## fut-3 (Alpha-(1,3)-fucosyltransferase fut-3) in Caenorhabditis elegans

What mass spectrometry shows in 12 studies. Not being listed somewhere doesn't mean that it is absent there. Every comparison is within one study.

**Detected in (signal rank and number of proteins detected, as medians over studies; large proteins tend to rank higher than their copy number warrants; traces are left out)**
  gonad: #1800 of 2700 (1 study)
  whole body: #2600 of 5200 (4 studies, 2000 to 3400)
  whole organism: #2800 of 4800 (4 studies, 1900 to 3300)
  whole animal: #3400 of 5500 (2 studies, 3200 to 3600)

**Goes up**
  cisplatin (300 ug/ml, 6 h) vs untreated, in sek-1 mutants [1-day-old adult Caenorhabditis elegans sek-1 mutant worms]: 1.5-fold (n=4)